Homo sapiens PCNX4 Pecanex-like protein 4

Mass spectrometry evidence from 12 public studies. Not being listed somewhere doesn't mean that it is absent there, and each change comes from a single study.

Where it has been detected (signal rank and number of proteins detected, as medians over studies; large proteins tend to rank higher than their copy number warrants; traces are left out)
- pancreatic cancer cells  #760 of 6300 (1 study)
- OVCAR-8 cells  #800 of 6000 (1 study)
- LPS141 cells  #850 of 6600 (1 study)
- OV81.2 cells  #890 of 7200 (1 study)
- colon organoids  #1700 of 7500 (1 study)
- adrenal gland  #1600 of 6300 (1 study)
- NCI-H2030 cells  #1700 of 6200 (1 study)
- SW1463 cells  #2100 of 8600 (1 study)
- colon goblet cells  #2000 of 6800 (1 study)
- HepG2 cells  #4000 of 8600 (2 studies)

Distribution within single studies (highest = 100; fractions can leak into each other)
- PEER cells 100, BE-13 cells 91, CCRF-SB cells 89, MOLT-14 cells 85, down to SUP-B15 cells 28

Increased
- human IMR90 lung fibroblasts | 8 uM Bortezomib (4 h) vs untreated, proliferative cells | 1.7× (n=4)
- human IMR90 lung fibroblasts | 8 uM Bortezomib (4 h) vs untreated, senescent cells | 2.5× (n=4)

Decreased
- human U251 glioblastoma cells under continuous temozolomide treatment | temozolomide for 6 days vs untreated | 1.6× (n=5)
- human U251 glioblastoma cells under continuous temozolomide treatment | temozolomide for 10 days vs untreated | 1.5× (n=5)